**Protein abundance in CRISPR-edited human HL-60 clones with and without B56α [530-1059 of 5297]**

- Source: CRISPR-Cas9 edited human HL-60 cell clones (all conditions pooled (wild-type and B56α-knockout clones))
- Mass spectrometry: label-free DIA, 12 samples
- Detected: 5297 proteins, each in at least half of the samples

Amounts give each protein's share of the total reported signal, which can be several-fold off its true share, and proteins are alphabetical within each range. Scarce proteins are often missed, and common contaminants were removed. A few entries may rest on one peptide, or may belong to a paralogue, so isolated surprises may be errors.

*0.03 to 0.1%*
gene_name,protein_name
ACACA,Acetyl-CoA carboxylase 1
ARCN1,Coatomer subunit delta
COPG1,Coatomer subunit gamma-1
CPNE1,Copine-1
DARS1,"Aspartate--tRNA ligase, cytoplasmic"
DDX27,Probable ATP-dependent RNA helicase DDX27
FAU,Ubiquitin-like FUBI-ribosomal protein eS30 fusion protein
HMGN2,Non-histone chromosomal protein HMG-17
HNRNPA0,Heterogeneous nuclear ribonucleoprotein A0
HNRNPLL,Heterogeneous nuclear ribonucleoprotein L-like
IDH1,Isocitrate dehydrogenase [NADP] cytoplasmic
IFITM1,Interferon-induced transmembrane protein 1
IPO5,Importin-5
KDM1A,Lysine-specific histone demethylase 1A
NHERF1,Na(+)/H(+) exchange regulatory cofactor NHE-RF1
NOC2L,Nucleolar complex protein 2 homolog
NUP133,Nuclear pore complex protein Nup133
NUP205,Nuclear pore complex protein Nup205
ORC5,Origin recognition complex subunit 5
PA2G4,Proliferation-associated protein 2G4
PFDN1,Prefoldin subunit 1
PRKAR1A,cAMP-dependent protein kinase type I-alpha regulatory subunit
RB1,Retinoblastoma-associated protein
RBM3,RNA-binding protein 3
RPS23,Small ribosomal subunit protein uS12
SEC23B,Protein transport protein Sec23B
SRSF11,Serine/arginine-rich splicing factor 11
TSN,Translin
UBR4,E3 ubiquitin-protein ligase UBR4
WAS,Actin nucleation-promoting factor WAS
WBP11,WW domain-binding protein 11
WDR12,Ribosome biogenesis protein WDR12

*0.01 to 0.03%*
gene_name,name
AARS2,"Alanine--tRNA ligase, mitochondrial"
ABCB10,"ATP-binding cassette sub-family B member 10, mitochondrial"
ACAD9,"Complex I assembly factor ACAD9, mitochondrial"
ACADVL,"Very long-chain specific acyl-CoA dehydrogenase, mitochondrial"
ACBD3,Golgi resident protein GCP60
ACSL3,Fatty acid CoA ligase Acsl3
ACSL4,Long-chain-fatty-acid--CoA ligase 4
ACTN4,Alpha-actinin-4
ACTR2,Actin-related protein 2
ADD3,Gamma-adducin
ADNP,Activity-dependent neuroprotector homeobox protein
ADSL,Adenylosuccinate lyase
AHSA1,Activator of 90 kDa heat shock protein ATPase homolog 1
ALDH1B1,"Aldehyde dehydrogenase X, mitochondrial"
ALOX5AP,Arachidonate 5-lipoxygenase-activating protein
ANAPC7,Anaphase-promoting complex subunit 7
AP1M1,AP-1 complex subunit mu-1
AP2A1,AP-2 complex subunit alpha-1
AQR,RNA helicase aquarius
ARF4,ADP-ribosylation factor 4
ARHGAP15,Rho GTPase-activating protein 15
ARPC5L,Actin-related protein 2/3 complex subunit 5-like protein
ASCC3,Activating signal cointegrator 1 complex subunit 3
ASS1,Argininosuccinate synthase
ATP10B,Phospholipid-transporting ATPase VB
ATP1B3,Sodium/potassium-transporting ATPase subunit beta-3
ATP2A3,Sarcoplasmic/endoplasmic reticulum calcium ATPase 3
ATP5F1D,"ATP synthase F(1) complex subunit delta, mitochondrial"
ATP5ME,"ATP synthase F(0) complex subunit e, mitochondrial"
ATP5PF,"ATP synthase peripheral stalk subunit F6, mitochondrial"
ATP6V1B2,"V-type proton ATPase subunit B, brain isoform"
BCAS2,Pre-mRNA-splicing factor SPF27
BMS1,Ribosome biogenesis protein BMS1 homolog
BOLA2,BolA-like protein 2
BRIX1,Ribosome biogenesis protein BRX1 homolog
BSG,Basigin
BYSL,Bystin
CAB39,Calcium-binding protein 39
CAPN1,Calpain-1 catalytic subunit
CAPZB,F-actin-capping protein subunit beta
CARS2,"Probable cysteine--tRNA ligase, mitochondrial"
CBR1,Carbonyl reductase [NADPH] 1
CCDC124,Coiled-coil domain-containing protein 124
CCT2,T-complex protein 1 subunit beta
CCT3,T-complex protein 1 subunit gamma
CCT6A,T-complex protein 1 subunit zeta
CDC40,Pre-mRNA-processing factor 17
CDC42,Cell division control protein 42 homolog
CDC73,Parafibromin
CDK4,Cyclin-dependent kinase 4
CDK9,Cyclin-dependent kinase 9
CEBPE,CCAAT/enhancer-binding protein epsilon
CEBPZ,CCAAT/enhancer-binding protein zeta
CELF2,CUGBP Elav-like family member 2
CENPC,Centromere protein C
CHAMP1,Chromosome alignment-maintaining phosphoprotein 1
CHCHD3,MICOS complex subunit MIC19
CHERP,Calcium homeostasis endoplasmic reticulum protein
CIAPIN1,Anamorsin
CNDP2,Cytosolic non-specific dipeptidase
CNPY3,Protein canopy homolog 3
COA7,Cytochrome c oxidase assembly factor 7
COLGALT1,Procollagen galactosyltransferase 1
COPS2,COP9 signalosome complex subunit 2
COPS5,COP9 signalosome complex subunit 5
COPS6,COP9 signalosome complex subunit 6
COPS8,COP9 signalosome complex subunit 8
COX6C,Cytochrome c oxidase subunit 6C
COX7A2,"Cytochrome c oxidase subunit 7A2, mitochondrial"
CPSF1,Cleavage and polyadenylation specificity factor subunit 1
CPSF2,Cleavage and polyadenylation specificity factor subunit 2
CPSF3,Cleavage and polyadenylation specificity factor subunit 3
CPSF7,Cleavage and polyadenylation specificity factor subunit 7
CRNKL1,Crooked neck-like protein 1
CSNK2A2,Casein kinase II subunit alpha'
CSNK2B,Casein kinase II subunit beta
CSTF1,Cleavage stimulation factor subunit 1
CSTF2,Cleavage stimulation factor subunit 2
CTBP2,C-terminal-binding protein 2
CTPS1,CTP synthase 1
CTR9,RNA polymerase-associated protein CTR9 homolog
CTSC,Dipeptidyl peptidase 1
CUL1,Cullin-1
CUTA,Protein CutA
CWC15,Spliceosome-associated protein CWC15 homolog
CYB5R3,NADH-cytochrome b5 reductase 3
CYC1,"Cytochrome c1, heme protein, mitochondrial"
DAD1,Dolichyl-diphosphooligosaccharide--protein glycosyltransferase subunit DAD1
DAP3,Small ribosomal subunit protein mS29
DARS2,"Aspartate--tRNA ligase, mitochondrial"
DCAF7,DDB1- and CUL4-associated factor 7
DCK,Deoxycytidine kinase
DCXR,L-xylulose reductase
DDT,D-dopachrome decarboxylase
DDX17,Probable ATP-dependent RNA helicase DDX17
DDX21,Nucleolar RNA helicase 2
DDX41,Probable ATP-dependent RNA helicase DDX41
DDX5,Probable ATP-dependent RNA helicase DDX5
DDX56,Probable ATP-dependent RNA helicase DDX56
DECR1,"2,4-dienoyl-CoA reductase [(3E)-enoyl-CoA-producing], mitochondrial"
DENR,Density-regulated protein
DHCR24,Delta(24)-sterol reductase
DHX16,Pre-mRNA-splicing factor ATP-dependent RNA helicase DHX16
DHX30,ATP-dependent RNA helicase DHX30
DHX37,Probable ATP-dependent RNA helicase DHX37
DNAJA1,DnaJ homolog subfamily A member 1
DNAJB11,DnaJ homolog subfamily B member 11
DNAJC9,DnaJ homolog subfamily C member 9
DNASE2,Deoxyribonuclease-2-alpha
DNPH1,5-hydroxymethyl-dUMP N-hydrolase
DNTTIP2,Deoxynucleotidyltransferase terminal-interacting protein 2
DPM1,Dolichol-phosphate mannosyltransferase subunit 1
DPP7,Dipeptidyl peptidase 2
DSN1,Kinetochore-associated protein DSN1 homolog
DYNC1LI1,Cytoplasmic dynein 1 light intermediate chain 1
EBP,"3-beta-hydroxysteroid-Delta(8),Delta(7)-isomerase"
ECI1,"Enoyl-CoA delta isomerase 1, mitochondrial"
EDC4,Enhancer of mRNA-decapping protein 4
EFHD2,EF-hand domain-containing protein D2
EIF1AX,"Eukaryotic translation initiation factor 1A, X-chromosomal"
EIF2B4,Translation initiation factor eIF2B subunit delta
EIF2B5,Translation initiation factor eIF2B subunit epsilon
EIF2S3,Eukaryotic translation initiation factor 2 subunit 3
EIF3H,Eukaryotic translation initiation factor 3 subunit H
ELOB,Elongin-B
ELP1,Elongator complex protein 1
EMG1,Ribosomal RNA small subunit methyltransferase NEP1
ERCC4,DNA repair endonuclease XPF
EXOSC1,Exosome complex component CSL4
EXOSC4,Exosome complex component RRP41
EXOSC6,Exosome complex component MTR3
EXOSC7,Exosome complex component RRP42
FAF2,FAS-associated factor 2
FAM136A,Protein FAM136A
FAM91A1,Protein FAM91A1
FARSB,Phenylalanine--tRNA ligase beta subunit
FEN1,Flap endonuclease 1
FKBP5,Peptidyl-prolyl cis-trans isomerase FKBP5
FLOT2,Flotillin-2
FRG1,Protein FRG1
FTSJ3,pre-rRNA 2'-O-ribose RNA methyltransferase FTSJ3
GALK1,Galactokinase
GAR1,H/ACA ribonucleoprotein complex subunit 1
GATAD2B,Transcriptional repressor p66-beta
GBE1,"1,4-alpha-glucan-branching enzyme"
GET3,ATPase GET3
GFPT1,Glutamine--fructose-6-phosphate aminotransferase [isomerizing] 1
GLG1,Golgi apparatus protein 1
GMFG,Glia maturation factor gamma
GNAI3,Guanine nucleotide-binding protein G(i) subunit alpha-3
GNAS,Guanine nucleotide-binding protein G(s) subunit alpha isoforms short
GNL1,Guanine nucleotide-binding protein-like 1
GNL2,Nucleolar GTP-binding protein 2
GNL3L,Guanine nucleotide-binding protein-like 3-like protein
GOT2,"Aspartate aminotransferase, mitochondrial"
GPKOW,G-patch domain and KOW motifs-containing protein
GRB2,Growth factor receptor-bound protein 2
GRHPR,Glyoxylate reductase/hydroxypyruvate reductase
GRPEL1,"GrpE protein homolog 1, mitochondrial"
GRWD1,Glutamate-rich WD repeat-containing protein 1
GTF2F1,General transcription factor IIF subunit 1
GTF2F2,General transcription factor IIF subunit 2
GTPBP1,GTP-binding protein 1
GTSF1,Gametocyte-specific factor 1
H1-2,Histone H1.2
H1-4,Histone H1.4
H2AC21,Histone H2A type 2-B
HBS1L,HBS1-like protein
HCCS,Holocytochrome c-type synthase
HDAC1,Histone deacetylase 1
HMGN1,Non-histone chromosomal protein HMG-14
HMGN5,High mobility group nucleosome-binding domain-containing protein 5
HNRNPH2,Heterogeneous nuclear ribonucleoprotein H2
HSD17B10,3-hydroxyacyl-CoA dehydrogenase type-2
HSD17B4,Peroxisomal multifunctional enzyme type 2
HSP90AB3P,Putative heat shock protein HSP 90-beta-3
HSPB1,Heat shock protein beta-1
IDE,Insulin-degrading enzyme
IDH3A,"Isocitrate dehydrogenase [NAD] subunit alpha, mitochondrial"
IER5,Immediate early response gene 5 protein
IGF2BP3,Insulin-like growth factor 2 mRNA-binding protein 3
ILKAP,Integrin-linked kinase-associated serine/threonine phosphatase 2C
INTS1,Integrator complex subunit 1
IPO9,Importin-9
ITGA4,Integrin alpha-4
KEAP1,Kelch-like ECH-associated protein 1
KIF11,Kinesin-like protein KIF11
KPNA3,Importin subunit alpha-4
KPNA4,Importin subunit alpha-3
LANCL1,Glutathione S-transferase LANCL1
LARP1,La-related protein 1
LETM1,Mitochondrial proton/calcium exchanger protein
LIMD2,LIM domain-containing protein 2
LRMDA,Leucine-rich melanocyte differentiation-associated protein
LRRC40,Leucine-rich repeat-containing protein 40
LSM4,U6 snRNA-associated Sm-like protein LSm4
LSM6,U6 snRNA-associated Sm-like protein LSm6
LSM8,U6 snRNA-associated Sm-like protein LSm8
LUC7L2,Putative RNA-binding protein Luc7-like 2
LUC7L3,Luc7-like protein 3
LYAR,Cell growth-regulating nucleolar protein
M6PR,Cation-dependent mannose-6-phosphate receptor
MACROH2A1,Core histone macro-H2A.1
MAGEB2,Melanoma-associated antigen B2
MANF,Mesencephalic astrocyte-derived neurotrophic factor
MCM3,DNA replication licensing factor MCM3
MDH1,"Malate dehydrogenase, cytoplasmic"
ME2,"NAD-dependent malic enzyme, mitochondrial"
METAP1,Methionine aminopeptidase 1
MFAP1,Microfibrillar-associated protein 1
MGST2,Microsomal glutathione S-transferase 2
MIX23,Protein MIX23
MLEC,Malectin
MNDA,Myeloid cell nuclear differentiation antigen
MPHOSPH10,U3 small nucleolar ribonucleoprotein protein MPP10
MRPL12,Large ribosomal subunit protein bL12m
MRPL15,Large ribosomal subunit protein uL15m
MRPL17,Large ribosomal subunit protein bL17m
MRPL28,Large ribosomal subunit protein bL28m
MRPL37,Large ribosomal subunit protein mL37
MRPL39,Large ribosomal subunit protein mL39
MRPS23,Small ribosomal subunit protein mS23
MRPS34,Small ribosomal subunit protein mS34
MRPS7,Small ribosomal subunit protein uS7m
MTA2,Metastasis-associated protein MTA2
MTCH2,Mitochondrial carrier homolog 2
MTDH,Protein LYRIC
MTHFD1L,"Monofunctional C1-tetrahydrofolate synthase, mitochondrial"
MTOR,Serine/threonine-protein kinase mTOR
MYCBP,c-Myc-binding protein
MYCBP2,E3 ubiquitin-protein ligase MYCBP2
MYDGF,Myeloid-derived growth factor
MYG1,MYG1 exonuclease
NAA15,"N-alpha-acetyltransferase 15, NatA auxiliary subunit"
NAA50,N-alpha-acetyltransferase 50
NANS,N-acetylneuraminate-9-phosphate synthase
NAP1L4,Nucleosome assembly protein 1-like 4
NAXE,NAD(P)H-hydrate epimerase
NCAPD2,Condensin complex subunit 1
NCAPG,Condensin complex subunit 3
NCLN,BOS complex subunit NCLN
NCOA5,Nuclear receptor coactivator 5
NCSTN,Nicastrin
NDUFA4,Cytochrome c oxidase subunit NDUFA4
NDUFA8,NADH dehydrogenase [ubiquinone] 1 alpha subcomplex subunit 8
NDUFA9,"NADH dehydrogenase [ubiquinone] 1 alpha subcomplex subunit 9, mitochondrial"
NDUFB4,NADH dehydrogenase [ubiquinone] 1 beta subcomplex subunit 4
NDUFB9,NADH dehydrogenase [ubiquinone] 1 beta subcomplex subunit 9
NDUFS2,"NADH dehydrogenase [ubiquinone] iron-sulfur protein 2, mitochondrial"
NDUFS3,"NADH dehydrogenase [ubiquinone] iron-sulfur protein 3, mitochondrial"
NDUFV1,"NADH dehydrogenase [ubiquinone] flavoprotein 1, mitochondrial"
NDUFV2,"NADH dehydrogenase [ubiquinone] flavoprotein 2, mitochondrial"
NELFCD,Negative elongation factor C/D
NHP2,H/ACA ribonucleoprotein complex subunit 2
NIBAN1,Protein Niban 1
NIFK,MKI67 FHA domain-interacting nucleolar phosphoprotein
NIT2,Omega-amidase NIT2
NKRF,NF-kappa-B-repressing factor
NLE1,Notchless protein homolog 1
NME1,Nucleoside diphosphate kinase A
NOB1,RNA-binding protein NOB1
NOC4L,Nucleolar complex protein 4 homolog
NOP10,H/ACA ribonucleoprotein complex subunit 3
NOSIP,Nitric oxide synthase-interacting protein
NSDHL,"Sterol-4-alpha-carboxylate 3-dehydrogenase, decarboxylating"
NTHL1,Endonuclease III-like protein 1
NUDT5,ADP-sugar pyrophosphatase
NUFIP2,FMR1-interacting protein NUFIP2
NUP160,Nuclear pore complex protein Nup160
NUP214,Nuclear pore complex protein Nup214
NUP62,Nuclear pore glycoprotein p62
NUP93,Nuclear pore complex protein Nup93
OGDH,2-oxoglutarate dehydrogenase complex component E1
OGFR,Opioid growth factor receptor
OSBP,Oxysterol-binding protein 1
OSBPL8,Oxysterol-binding protein-related protein 8
OSGEP,tRNA N6-adenosine threonylcarbamoyltransferase
OTUB1,Ubiquitin thioesterase OTUB1
OXCT1,"Succinyl-CoA:3-ketoacid coenzyme A transferase 1, mitochondrial"
OXSR1,Serine/threonine-protein kinase OSR1
PABPN1,Polyadenylate-binding protein 2
PACSIN2,Protein kinase C and casein kinase substrate in neurons protein 2
PAFAH1B2,Platelet-activating factor acetylhydrolase IB subunit alpha2
PBDC1,Protein PBDC1
PDAP1,28 kDa heat- and acid-stable phosphoprotein
PDCD10,Programmed cell death protein 10
PDCD4,Programmed cell death protein 4
PDE12,"2',5'-phosphodiesterase 12"
PDS5A,Sister chromatid cohesion protein PDS5 homolog A
PDXP,Chronophin
PELP1,"Proline-, glutamic acid- and leucine-rich protein 1"
PGAM4,Probable phosphoglycerate mutase 4
PGP,Glycerol-3-phosphate phosphatase
PHF5A,PHD finger-like domain-containing protein 5A
PHPT1,14 kDa phosphohistidine phosphatase
PIN1,Peptidyl-prolyl cis-trans isomerase NIMA-interacting 1
PLEK,Pleckstrin
PLPBP,Pyridoxal phosphate homeostasis protein
PLRG1,Pleiotropic regulator 1
PLS1,Plastin-1
PLS3,Plastin-3
PM20D2,Xaa-Arg dipeptidase
PMPCA,Mitochondrial-processing peptidase subunit alpha
POGZ,Pogo transposable element with ZNF domain
POLA1,DNA polymerase alpha catalytic subunit
POLD2,DNA polymerase delta subunit 2
POLDIP2,Polymerase delta-interacting protein 2
POLR1A,DNA-directed RNA polymerase I subunit RPA1
POLR2E,"DNA-directed RNA polymerases I, II, and III subunit RPABC1"
POMP,Proteasome maturation protein
PPAT,Amidophosphoribosyltransferase
PPID,Peptidyl-prolyl cis-trans isomerase D
PPIL1,Peptidyl-prolyl cis-trans isomerase-like 1
PPIL4,Peptidyl-prolyl cis-trans isomerase-like 4
PPP1CB,Serine/threonine-protein phosphatase PP1-beta catalytic subunit
PPP5C,Serine/threonine-protein phosphatase 5
PPP6C,Serine/threonine-protein phosphatase 6 catalytic subunit
PPP6R1,Serine/threonine-protein phosphatase 6 regulatory subunit 1
PREP,Prolyl endopeptidase
PRKAR2A,cAMP-dependent protein kinase type II-alpha regulatory subunit
PRKDC,DNA-dependent protein kinase catalytic subunit
PRP4K,Serine/threonine-protein kinase PRP4 homolog
PRPF3,U4/U6 small nuclear ribonucleoprotein Prp3
PSAT1,Phosphoserine aminotransferase
PSMB4,Proteasome subunit beta type-4
PSMC2,26S proteasome regulatory subunit 7
PSMD2,26S proteasome non-ATPase regulatory subunit 2
PSMD3,26S proteasome non-ATPase regulatory subunit 3
PSMD4,26S proteasome non-ATPase regulatory subunit 4
PSMD8,26S proteasome non-ATPase regulatory subunit 8
PSMF1,Proteasome inhibitor PI31 subunit
PSMG1,Proteasome assembly chaperone 1
PTCD3,Small ribosomal subunit protein mS39
PTPN1,Tyrosine-protein phosphatase non-receptor type 1
PTPN7,Tyrosine-protein phosphatase non-receptor type 7
PUM3,Pumilio homolog 3
PUS1,Pseudouridylate synthase 1 homolog
PUS7,Pseudouridylate synthase 7 homolog
PWP1,Periodic tryptophan protein 1 homolog
PWP2,Periodic tryptophan protein 2 homolog
PYCR2,Pyrroline-5-carboxylate reductase 2
PYGB,"Glycogen phosphorylase, brain form"
RAB21,Ras-related protein Rab-21
RAB3GAP2,Rab3 GTPase-activating protein non-catalytic subunit
RAB5C,Ras-related protein Rab-5C
RAB8A,Ras-related protein Rab-8A
RABGGTA,Geranylgeranyl transferase type-2 subunit alpha
RABL3,Rab-like protein 3
RAD21,Double-strand-break repair protein rad21 homolog
RAD23B,UV excision repair protein RAD23 homolog B
RANBP3,Ran-binding protein 3
RARS1,"Arginine--tRNA ligase, cytoplasmic"
RAVER1,Ribonucleoprotein PTB-binding 1
RBBP7,Histone-binding protein RBBP7
RBM27,RNA-binding protein 27
RCOR1,REST corepressor 1
RECQL,ATP-dependent DNA helicase Q1
RFC1,Replication factor C subunit 1
RHOG,Rho-related GTP-binding protein RhoG
RIOK1,Serine/threonine-protein kinase RIO1
RNASEH2A,Ribonuclease H2 subunit A
RNASEH2C,Ribonuclease H2 subunit C
RNMT,mRNA cap guanine-N(7) methyltransferase
RO60,RNA-binding protein RO60
ROCK1,Rho-associated protein kinase 1
RPA2,Replication protein A 32 kDa subunit
RPIA,Ribose-5-phosphate isomerase
RPL11,Large ribosomal subunit protein uL5
RPL15,Large ribosomal subunit protein eL15
RPL17,Large ribosomal subunit protein uL22
RPL34,Large ribosomal subunit protein eL34
RPL39/RPL39P5,Large ribosomal subunit protein eL39
RPL8,Large ribosomal subunit protein uL2
RPRD1B,Regulation of nuclear pre-mRNA domain-containing protein 1B
RPS27,Small ribosomal subunit protein eS27
RPS27A,Ubiquitin-ribosomal protein eS31 fusion protein
RPS3,Small ribosomal subunit protein uS3
RPS6KA3,Ribosomal protein S6 kinase alpha-3
RRM2,Ribonucleoside-diphosphate reductase subunit M2
RRP15,RRP15-like protein
RRP1B,Ribosomal RNA processing protein 1 homolog B
RRP9,U3 small nucleolar RNA-interacting protein 2
RRS1,Ribosome biogenesis regulatory protein homolog
RSL1D1,Ribosomal L1 domain-containing protein 1
RTF1,RNA polymerase-associated protein RTF1 homolog
S100A11,Protein S100-A11
SAE1,SUMO-activating enzyme subunit 1
SAMM50,Sorting and assembly machinery component 50 homolog
SAP30BP,SAP30-binding protein
SART1,U4/U6.U5 tri-snRNP-associated protein 1
SART3,"Spliceosome associated factor 3, U4/U6 recycling protein"
SASH3,SAM and SH3 domain-containing protein 3
SCCPDH,Saccharopine dehydrogenase-like oxidoreductase
SDHB,"Succinate dehydrogenase [ubiquinone] iron-sulfur subunit, mitochondrial"
SEC16A,Protein transport protein Sec16A
SEC61B,Protein transport protein Sec61 subunit beta
SEC63,Translocation protein SEC63 homolog
SEH1L,Nucleoporin SEH1
SF3A1,Splicing factor 3A subunit 1
SF3B4,Splicing factor 3B subunit 4
SF3B6,Splicing factor 3B subunit 6
SH3BGRL3,SH3 domain-binding glutamic acid-rich-like protein 3
SIN3A,Paired amphipathic helix protein Sin3a
SKIC8,Superkiller complex protein 8
SLC25A1,"Tricarboxylate transport protein, mitochondrial"
SLC25A24,Mitochondrial adenyl nucleotide antiporter SLC25A24
SLC25A6,ADP/ATP translocase 3
SMARCA4,SWI/SNF-related matrix-associated actin-dependent regulator of chromatin subfamily A member 4
SNRPB2,U2 small nuclear ribonucleoprotein B''
SNRPC,U1 small nuclear ribonucleoprotein C
SNW1,SNW domain-containing protein 1
SPART,Spartin
SPCS2,Signal peptidase complex subunit 2
SPCS3,Signal peptidase complex subunit 3
SPN,Leukosialin
SPOUT1,28S rRNA (uridine-N(3))-methyltransferase
SPTBN1,"Spectrin beta chain, non-erythrocytic 1"
SRP9,Signal recognition particle 9 kDa protein
SRPRB,Signal recognition particle receptor subunit beta
SRRM1,Serine/arginine repetitive matrix protein 1
SRSF10,Serine/arginine-rich splicing factor 10
SRSF4,Serine/arginine-rich splicing factor 4
STK10,Serine/threonine-protein kinase 10
STRBP,Spermatid perinuclear RNA-binding protein
STT3B,Dolichyl-diphosphooligosaccharide--protein glycosyltransferase subunit STT3B
STXBP2,Syntaxin-binding protein 2
SUCLA2,"Succinate--CoA ligase [ADP-forming] subunit beta, mitochondrial"
SUCLG1,"Succinate--CoA ligase [ADP/GDP-forming] subunit alpha, mitochondrial"
SUPT5H,Transcription elongation factor SPT5
SUPT6H,Transcription elongation factor SPT6
SUPV3L1,"ATP-dependent RNA helicase SUPV3L1, mitochondrial"
SURF4,Surfeit locus protein 4
SWAP70,Switch-associated protein 70
SYMPK,Symplekin
TARDBP,TAR DNA-binding protein 43
TBC1D2B,TBC1 domain family member 2B
TBC1D4,TBC1 domain family member 4
TBCA,Tubulin-specific chaperone A
TBL1XR1,F-box-like/WD repeat-containing protein TBL1XR1
TECR,Very-long-chain enoyl-CoA reductase
TES,Testin
TFAM,"Transcription factor A, mitochondrial"
THOC1,THO complex subunit 1
THOC2,THO complex subunit 2
THOC5,THO complex subunit 5
THOP1,Thimet oligopeptidase
THUMPD1,THUMP domain-containing protein 1
TIMM13,Mitochondrial import inner membrane translocase subunit Tim13
TM9SF2,Transmembrane 9 superfamily member 2
TMED10,Transmembrane emp24 domain-containing protein 10
TMED9,Transmembrane emp24 domain-containing protein 9
TMEM109,Voltage-gated monoatomic cation channel TMEM109
TMOD3,Tropomodulin-3
TNPO1,Transportin-1
TOMM22,Mitochondrial import receptor subunit TOM22 homolog
TOMM34,Mitochondrial import receptor subunit TOM34
TPT1,Translationally-controlled tumor protein
TRIM25,E3 ubiquitin/ISG15 ligase TRIM25
TRIM28,Transcription intermediary factor 1-beta
TRMT1,tRNA (guanine(26)-N(2))-dimethyltransferase
TRMT10C,tRNA methyltransferase 10 homolog C
TRNT1,"CCA tRNA nucleotidyltransferase 1, mitochondrial"
TSNAX,Translin-associated protein X
TSR1,Pre-rRNA-processing protein TSR1 homolog
TTC1,Tetratricopeptide repeat protein 1
TXLNA,Alpha-taxilin
U2AF1,Splicing factor U2AF 35 kDa subunit
UBA2,SUMO-activating enzyme subunit 2
UBE2M,NEDD8-conjugating enzyme Ubc12
UBE2O,(E3-independent) E2 ubiquitin-conjugating enzyme
UBLCP1,Ubiquitin-like domain-containing CTD phosphatase 1
UFC1,Ubiquitin-fold modifier-conjugating enzyme 1
URB1,Nucleolar pre-ribosomal-associated protein 1
URB2,Unhealthy ribosome biogenesis protein 2 homolog
UROD,Uroporphyrinogen decarboxylase
USP24,Ubiquitin carboxyl-terminal hydrolase 24
UTP18,U3 small nucleolar RNA-associated protein 18 homolog
VMA21,Vacuolar ATPase assembly integral membrane protein VMA21
VPS26A,Vacuolar protein sorting-associated protein 26A
VTA1,Vacuolar protein sorting-associated protein VTA1 homolog
WDR1,WD repeat-containing protein 1
WDR18,WD repeat-containing protein 18
WDR3,WD repeat-containing protein 3
WDR43,WD repeat-containing protein 43
WDR5,WD repeat-containing protein 5
WDR82,WD repeat-containing protein 82
XAB2,Pre-mRNA-splicing factor SYF1
XPO7,Exportin-7
XRCC1,DNA repair protein XRCC1
ZC3H15,Zinc finger CCCH domain-containing protein 15
ZFR,Zinc finger RNA-binding protein
ZMPSTE24,CAAX prenyl protease 1 homolog
ZNF326,DBIRD complex subunit ZNF326
ZNF346,Zinc finger protein 346
ZNF598,E3 ubiquitin-protein ligase ZNF598
ZNF622,Cytoplasmic 60S subunit biogenesis factor ZNF622
ZPR1,Zinc finger protein ZPR1
ZRANB2,Zinc finger Ran-binding domain-containing protein 2